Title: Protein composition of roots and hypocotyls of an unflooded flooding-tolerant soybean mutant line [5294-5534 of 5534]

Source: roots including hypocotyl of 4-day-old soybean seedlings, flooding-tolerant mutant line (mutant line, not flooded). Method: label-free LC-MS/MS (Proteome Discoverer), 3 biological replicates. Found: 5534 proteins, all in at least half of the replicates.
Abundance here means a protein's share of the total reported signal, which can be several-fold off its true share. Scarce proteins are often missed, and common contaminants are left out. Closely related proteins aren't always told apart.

5294. LOC100803655 (Alkaline/neutral invertase) [1.2 ppm]
5295. ALDH3I1 (Aldehyde dehydrogenase) [1.2 ppm]
5296. LOC100778924 (Tr-type G domain-containing protein) [1.1 ppm]
5297. GLYMA_05G041000 (RNA helicase) [1.1 ppm]
5298. GLYMA_19G151500 (Vacuolar ATPase assembly protein VMA22) [1.1 ppm]
5299. GLYMA_03G137900 (galactinol--sucrose galactosyltransferase) [1.1 ppm]
5300. LOC100800201 (Phagocyte signaling-impaired protein) [1.1 ppm]
5301. LOC100787103 (Cytidine deaminase) [1.1 ppm]
5302. LOC100797444 (Dolichyl-diphosphooligosaccharide--protein glycosyltransferase subunit KCP2) [1.1 ppm]
5303. LOC100788817 (Conserved oligomeric Golgi complex subunit 1) [1.1 ppm]
5304. GLYMA_11G028700 (Kinesin-like protein) [1.1 ppm]
5305. LOC100806810 (L-gulonolactone oxidase) [1.1 ppm]
5306. LOC100798789 (Mediator complex subunit 23) [1.1 ppm]
5307. LOC100815471 (Glycerophosphodiester phosphodiesterase) [1.1 ppm]
5308. LOC100777579 (ACB domain-containing protein) [1.1 ppm]
5309. LOC100813407 (PKS_ER domain-containing protein) [1.1 ppm]
5310. LOC100810572 (GPI inositol-deacylase) [1.1 ppm]
5311. LOC100819595 (ATP-grasp domain-containing protein) [1.1 ppm]
5312. LOC100789935 (WD_REPEATS_REGION domain-containing protein) [1.1 ppm]
5313. GLYMA_03G143700 (3,9-dihydroxypterocarpan 6A-monooxygenase) [1.1 ppm]
5314. GLYMA_15G272900 (RRM domain-containing protein) [1.1 ppm]
5315. LOC100802876 (Bacterial surface antigen (D15) domain-containing protein) [1.1 ppm]
5316. LOC100805184 (Uncharacterized protein) [1.1 ppm]
5317. LOC100813256 (Protein kinase domain-containing protein) [1.1 ppm]
5318. LOC100779748 (CULLIN_2 domain-containing protein) [1.1 ppm]
5319. LOC100786478 (ThiC-associated domain-containing protein) [1 ppm]
5320. C6SXG7 (NAD(P)H dehydrogenase (quinone)) [1 ppm]
5321. LOC100787962 (DUF1681 domain-containing protein) [1 ppm]
5322. C6TN54 (Uncharacterized protein) [1 ppm]
5323. LOC100305835 (Ribonuclease H2 subunit B) [1 ppm]
5324. LOC100500325 (Bet_v_1 domain-containing protein) [1 ppm]
5325. LOC100803824 (AAA domain-containing protein) [1 ppm]
5326. LOC100807886 (PPM-type phosphatase domain-containing protein) [1 ppm]
5327. LOC100818799 (3-ketoacyl-CoA synthase) [1 ppm]
5328. LOC100799622 (Lipase_GDSL domain-containing protein) [1 ppm]
5329. LOC100787868 (65-kDa microtubule-associated protein 6) [1 ppm]
5330. LOC100807606 (GBF-interacting protein 1 N-terminal domain-containing protein) [1 ppm]
5331. LOC100792975 (Filament-like plant protein 7) [0.98 ppm]
5332. LOC100804029 (Transmembrane 9 superfamily member) [0.97 ppm]
5333. LOC100807191 (SAP domain-containing protein) [0.96 ppm]
5334. C6TE68 (glutathione transferase) [0.96 ppm]
5335. GLYMA_17G128000 (Malate synthase) [0.96 ppm]
5336. LOC100791316 (RING-type domain-containing protein) [0.95 ppm]
5337. LOC100790796 (AB hydrolase-1 domain-containing protein) [0.95 ppm]
5338. LOC100777747 (VHS domain-containing protein) [0.95 ppm]
5339. GLYMA_15G043600 (non-specific serine/threonine protein kinase) [0.95 ppm]
5340. GLYMA_12G225400 (AtTam37 zinc finger domain-containing protein) [0.95 ppm]
5341. LOC547624 (Myb-like domain-containing protein) [0.94 ppm]
5342. LOC100778907 (CNNM transmembrane domain-containing protein) [0.94 ppm]
5343. LOC100776136 (Nucleolar complex protein 3 homolog) [0.93 ppm]
5344. LOC100813817 (Uncharacterized protein) [0.93 ppm]
5345. LOC100788910 (RanBD1 domain-containing protein) [0.92 ppm]
5346. LOC100812004 (Vacuolar protein 14 C-terminal Fig4-binding domain-containing protein) [0.92 ppm]
5347. LOC100810474 (Glutathione hydrolase) [0.92 ppm]
5348. GLYMA_07G096000 (non-specific serine/threonine protein kinase) [0.91 ppm]
5349. LOC100527692 (Uncharacterized protein) [0.91 ppm]
5350. LOC100800355 (Sialyltransferase-like protein) [0.9 ppm]
5351. GLYMA_02G073600 (Uncharacterized protein) [0.9 ppm]
5352. LOC100527768 (Histone H2A) [0.89 ppm]
5353. WBb98N11.19 (WBb98N11.19 protein) [0.88 ppm]
5354. LOC100794767 (Carbohydrate kinase PfkB domain-containing protein) [0.88 ppm]
5355. LOC100807448 (Ferulate 5-hydroxylase) [0.87 ppm]
5356. LOC100811827 (DUF1279 domain-containing protein) [0.85 ppm]
5357. LOC100805932 (Histone-lysine N-methyltransferase, H3 lysine-9 specific SUVH1) [0.85 ppm]
5358. LOC100778436 (RNA helicase) [0.83 ppm]
5359. LOC100780515 (RNA helicase) [0.83 ppm]
5360. GLYMA_14G075800 (GYF domain-containing protein) [0.83 ppm]
5361. LOC100775592 (Ribosomal_L12 domain-containing protein) [0.82 ppm]
5362. LOC100796614 (ATP-dependent 6-phosphofructokinase) [0.82 ppm]
5363. GLYMA_17G137600 (Elongation factor G, chloroplastic) [0.82 ppm]
5364. LOC100799486 (Flavin-containing monooxygenase) [0.82 ppm]
5365. LOC100806665 (Uncharacterized protein) [0.81 ppm]
5366. LOC100812560 (PfkB domain-containing protein) [0.8 ppm]
5367. LOC100789660 (Ketoreductase domain-containing protein) [0.79 ppm]
5368. LOC100787290 (DNA helicase) [0.79 ppm]
5369. PR1-1 (SCP domain-containing protein) [0.78 ppm]
5370. LOC100800315 (TPR_REGION domain-containing protein) [0.77 ppm]
5371. LOC100817191 (BSD domain-containing protein) [0.77 ppm]
5372. LOC100804606 (Uncharacterized protein) [0.77 ppm]
5373. LOC100809984 (Protein kinase domain-containing protein) [0.77 ppm]
5374. LOC100786723 (Phosphoinositide phosphatase SAC9) [0.77 ppm]
5375. LOC100818258 (Subtilisin-like protease) [0.77 ppm]
5376. LOC100802089 (K Homology domain-containing protein) [0.76 ppm]
5377. LOC100797431 (TOG domain-containing protein) [0.74 ppm]
5378. LOC100818830 (ATP:AMP phosphotransferase) [0.74 ppm]
5379. LOC100812250 (1,3-beta-glucan synthase) [0.73 ppm]
5380. C6T2R5 (RNase H domain-containing protein) [0.73 ppm]
5381. LOC100784075 (Uncharacterized protein) [0.73 ppm]
5382. LOC100805636 (SRP54 domain-containing protein) [0.73 ppm]
5383. LOC100800725 (TPR_REGION domain-containing protein) [0.73 ppm]
5384. C6TCK6 (REF/SRPP-like protein) [0.72 ppm]
5385. LOC100792001 (CCZ1/INTU/HSP4 first Longin domain-containing protein) [0.71 ppm]
5386. LOC100818518 (Branchpoint-bridging protein) [0.71 ppm]
5387. FG3 (UDP-glycosyltransferase 79B30) [0.71 ppm]
5388. rpoC1 (DNA-directed RNA polymerase subunit beta') [0.7 ppm]
5389. ALDH11A3 (Aldedh domain-containing protein) [0.7 ppm]
5390. LOC100795746 (MIF4G domain-containing protein) [0.7 ppm]
5391. LOC100790260 (MHD domain-containing protein) [0.69 ppm]
5392. LOC100793620 (D-fructose-1,6-bisphosphate 1-phosphohydrolase) [0.69 ppm]
5393. GLYMA_05G198300 (non-specific serine/threonine protein kinase) [0.69 ppm]
5394. LOC100788391 (ABC transporter B family member 13) [0.69 ppm]
5395. LOC100804069 (Pentacotripeptide-repeat region of PRORP domain-containing protein) [0.68 ppm]
5396. LOC100780532 (UBX domain-containing protein) [0.67 ppm]
5397. LOC100810420 (Symplekin C-terminal domain-containing protein) [0.66 ppm]
5398. LOC100809872 (Oleosin) [0.65 ppm]
5399. LOC100527219 (Acid phosphatase) [0.65 ppm]
5400. LOC100790717 (TPR_REGION domain-containing protein) [0.65 ppm]
5401. LOC100810149 (t-SNARE coiled-coil homology domain-containing protein) [0.65 ppm]
5402. GLYMA_14G101900 (Transmembrane protein) [0.64 ppm]
5403. CYP82A2 (Cytochrome P450 82A2) [0.64 ppm]
5404. LOC100784873 (Protein kinase domain-containing protein) [0.63 ppm]
5405. LOC100795588 (Protein transport protein sec16) [0.62 ppm]
5406. LOC100803866 (Importin N-terminal domain-containing protein) [0.62 ppm]
5407. LOC100778644 (TPR_REGION domain-containing protein) [0.62 ppm]
5408. GLYMA_17G260100 (PKS_ER domain-containing protein) [0.62 ppm]
5409. LOC100808598 (SAM_MT_RSMB_NOP domain-containing protein) [0.61 ppm]
5410. LOC100783880 (Protein CROWDED NUCLEI 4) [0.61 ppm]
5411. LOC100818249 (FRIGIDA-like protein) [0.61 ppm]
5412. LOC100809372 (GBF-interacting protein 1 N-terminal domain-containing protein) [0.6 ppm]
5413. LOC100793207 (COP1-interacting protein 7) [0.6 ppm]
5414. LOC100812230 (TOD1/MUCI70 glycosyltransferase-like domain-containing protein) [0.6 ppm]
5415. LOC100805294 (Phospholipase D) [0.6 ppm]
5416. LOC100794903 (GBF-interacting protein 1 N-terminal domain-containing protein) [0.6 ppm]
5417. GLYMA_14G049200 (Fe2OG dioxygenase domain-containing protein) [0.59 ppm]
5418. LOC100780720 (Rab-GAP TBC domain-containing protein) [0.59 ppm]
5419. LOC100778712 (Structural maintenance of chromosomes protein) [0.59 ppm]
5420. LOC100784689 (PWWP domain-containing protein) [0.58 ppm]
5421. LOC100796980 (Uncharacterized protein) [0.58 ppm]
5422. LOC100792113 (BSD domain-containing protein) [0.57 ppm]
5423. LOC100781583 (Protein kinase domain-containing protein) [0.57 ppm]
5424. LOC100805660 (E3 ubiquitin-protein ligase) [0.56 ppm]
5425. LOC100808939 (Acetate--CoA ligase) [0.56 ppm]
5426. LOC100782332 (GTP cyclohydrolase II) [0.55 ppm]
5427. LOC100785795 (Altered inheritance of mitochondria protein 32) [0.54 ppm]
5428. GSTF4 (Glutathione transferase) [0.54 ppm]
5429. LOC100804531 (TPR_REGION domain-containing protein) [0.54 ppm]
5430. C6TEY7 (Ubiquitin thioesterase) [0.53 ppm]
5431. LOC100786329 (Bifunctional dihydrofolate reductase-thymidylate synthase) [0.53 ppm]
5432. LOC100810612 (Protein kinase domain-containing protein) [0.52 ppm]
5433. LOC100790963 (Checkpoint protein) [0.52 ppm]
5434. LOC100780895 (Cupin type-1 domain-containing protein) [0.51 ppm]
5435. LOC106794208 (HTH OST-type domain-containing protein) [0.5 ppm]
5436. LOC100785240 (PMR5N domain-containing protein) [0.5 ppm]
5437. LOC100305759 (Prefoldin subunit 3) [0.48 ppm]
5438. LOC100819389 (Non-specific serine/threonine protein kinase) [0.47 ppm]
5439. GLYMA_18G146600 (Kinesin motor domain-containing protein) [0.47 ppm]
5440. LOC100789934 (EF-hand domain-containing protein) [0.46 ppm]
5441. LOC100807910 (AIG1-type G domain-containing protein) [0.46 ppm]
5442. LOC100792835 (Glutamine--fructose-6-phosphate transaminase (isomerizing)) [0.45 ppm]
5443. LOC100785800 (MLO-like protein) [0.43 ppm]
5444. LOC100787296 (DNA polymerase V) [0.43 ppm]
5445. C6TKA8 (Golgi SNAP receptor complex member 1) [0.42 ppm]
5446. SBP (Sucrose-binding protein) [0.41 ppm]
5447. LOC100789688 (Xpo1 domain-containing protein) [0.4 ppm]
5448. LOC100808226 (WEB family protein) [0.39 ppm]
5449. LOC100805487 (G-patch domain-containing protein) [0.39 ppm]
5450. LOC100791195 (WD_REPEATS_REGION domain-containing protein) [0.38 ppm]
5451. C6T7U9 (Mitochondrial outer membrane protein porin 6) [0.38 ppm]
5452. GLYMA_05G047400 (AAA domain-containing protein) [0.38 ppm]
5453. LOC100776979 (Symplekin) [0.37 ppm]
5454. LOC100776298 (EF-hand domain-containing protein) [0.36 ppm]
5455. LOC100789240 (Peptidase A1 domain-containing protein) [0.36 ppm]
5456. LOC100803176 (dihydrolipoyl dehydrogenase) [0.36 ppm]
5457. LOC100818149 (Selenoprotein H) [0.35 ppm]
5458. LOC100812754 (LsmAD domain-containing protein) [0.35 ppm]
5459. LOC100808507 (Protein kinase domain-containing protein) [0.34 ppm]
5460. LOC100803436 (Rhodanese domain-containing protein) [0.34 ppm]
5461. LOC100793152 (Virilizer N-terminal domain-containing protein) [0.34 ppm]
5462. GLYMA_04G238000 (RRM domain-containing protein) [0.34 ppm]
5463. MAT1 (Maturation protein) [0.33 ppm]
5464. LOC100775602 (TOG domain-containing protein) [0.33 ppm]
5465. LOC100809874 (t-SNARE coiled-coil homology domain-containing protein) [0.32 ppm]
5466. LOC100813734 (PWWP domain-containing protein) [0.32 ppm]
5467. LOC100793073 (Pep3_Vps18 domain-containing protein) [0.31 ppm]
5468. LOC100805286 (Transmembrane protein 214-A) [0.31 ppm]
5469. SEO-F3 (Sieve element occlusion by forisomes 3) [0.31 ppm]
5470. LOC100803396 (GrpE protein homolog) [0.3 ppm]
5471. LOC100784830 (Ribosomal protein L13a) [0.3 ppm]
5472. LOC100785163 (Serine decarboxylase) [0.3 ppm]
5473. LOC100798527 (Nucleoporin Nup133/Nup155-like N-terminal domain-containing protein) [0.29 ppm]
5474. LOC100795330 (Peroxisomal adenine nucleotide carrier 1) [0.29 ppm]
5475. LOC100807687 (AMP-binding domain-containing protein) [0.28 ppm]
5476. GLYMA_01G093900 (Importin N-terminal domain-containing protein) [0.28 ppm]
5477. LOC100818319 (GH10 domain-containing protein) [0.26 ppm]
5478. LOC100819563 (CTP synthase) [0.26 ppm]
5479. LOC100305725 (MSP domain-containing protein) [0.25 ppm]
5480. LOC100803350 (Helicase ATP-binding domain-containing protein) [0.24 ppm]
5481. LOC100818340 (HotDog ACOT-type domain-containing protein) [0.24 ppm]
5482. LOC100795376 (Smg4_UPF3 domain-containing protein) [0.24 ppm]
5483. LOC100818682 (Ribosome biogenesis protein WDR12 homolog) [0.24 ppm]
5484. LOC100814013 (Mitogen-activated protein kinase) [0.24 ppm]
5485. LOC100818300 (RRM domain-containing protein) [0.23 ppm]
5486. C6T4G1 (DUF1068 domain-containing protein) [0.23 ppm]
5487. C6TM76 (DUF1279 domain-containing protein) [0.23 ppm]
5488. LOC100778607 (Anaphase-promoting complex subunit 1) [0.23 ppm]
5489. LOC100790619 (Mannan endo-1,4-beta-mannosidase) [0.22 ppm]
5490. LOC100800998 (G-patch domain-containing protein) [0.22 ppm]
5491. LOC100778086 (Glycosyltransferase) [0.21 ppm]
5492. LOC100779171 (Coronatine-insensitive protein 1) [0.21 ppm]
5493. PHR3 (HTH myb-type domain-containing protein) [0.21 ppm]
5494. LOC100810228 (Oxysterol-binding protein) [0.2 ppm]
5495. SPY1 (Probable UDP-N-acetylglucosamine--peptide N-acetylglucosaminyltransferase SPINDLY) [0.19 ppm]
5496. C6T2T3 (Fe2OG dioxygenase domain-containing protein) [0.18 ppm]
5497. LOC100804112 (Protein-serine/threonine phosphatase) [0.18 ppm]
5498. C6TAM6 (Uncharacterized protein) [0.17 ppm]
5499. LOC100801946 (Protein kinase domain-containing protein) [0.16 ppm]
5500. GLYMA_03G248800 (GTD-binding domain-containing protein) [0.16 ppm]
5501. LOC100795537 (DUF7725 domain-containing protein) [0.16 ppm]
5502. LOC100781496 (J domain-containing protein) [0.16 ppm]
5503. GLYMA_13G070500 (BAH domain-containing protein) [0.15 ppm]
5504. LOC100789174 (Filament-like plant protein 4) [0.14 ppm]
5505. LOC100790833 (5'-nucleotidase) [0.14 ppm]
5506. LOC100802638 (ABC1 atypical kinase-like domain-containing protein) [0.14 ppm]
5507. GLYMA_07G198500 (S5 DRBM domain-containing protein) [0.13 ppm]
5508. LOC100796006 (Uncharacterized protein) [0.12 ppm]
5509. LOC100812716 (Peptidase_S9 domain-containing protein) [0.12 ppm]
5510. ALDH22A3 (Aldedh domain-containing protein) [0.12 ppm]
5511. LOC100796864 (C2 domain-containing protein) [0.11 ppm]
5512. LOC100792019 (XS domain-containing protein) [0.11 ppm]
5513. LOC102662021 (Phthiocerol/phthiodiolone dimycocerosyl transferase C-terminal domain-containing protein) [0.11 ppm]
5514. GLYMA_13G270300 (ALOG domain-containing protein) [0.11 ppm]
5515. LOC100816243 (AT-hook motif nuclear-localized protein) [0.1 ppm]
5516. C6T390 (Uncharacterized protein) [0.096 ppm]
5517. LOC102661134 (HTH OST-type domain-containing protein) [0.086 ppm]
5518. LOC100819268 (TRAF-type domain-containing protein) [0.081 ppm]
5519. LOC100804157 (K Homology domain-containing protein) [0.08 ppm]
5520. GLYMA_07G041900 (Nuclear pore protein) [0.079 ppm]
5521. LOC100791162 (WPP domain-containing protein) [0.073 ppm]
5522. LOC100784904 (Threonyl-tRNA synthetase) [0.071 ppm]
5523. LOC100778164 (AAA domain-containing protein) [0.069 ppm]
5524. LOC100818172 (BAT2 N-terminal domain-containing protein) [0.059 ppm]
5525. C6SZ11 (Uncharacterized protein) [0.05 ppm]
5526. LOC100778046 (NAB domain-containing protein) [0.05 ppm]
5527. C6TA63 (Vacuole membrane protein KMS1) [0.05 ppm]
5528. LOC100818117 (Clathrin light chain) [0.049 ppm]
5529. LOC100804644 (TPX2 domain-containing protein) [0.046 ppm]
5530. LOC100790475 (Uncharacterized protein) [0.045 ppm]
5531. LOC100805038 (DEX1 C-terminal domain-containing protein) [0.036 ppm]
5532. LOC100809198 (ENTH domain-containing protein) [0.034 ppm]
5533. LOC100811056 (RRM domain-containing protein) [0.026 ppm]
5534. LOC100802051 (ACB domain-containing protein) [0.018 ppm]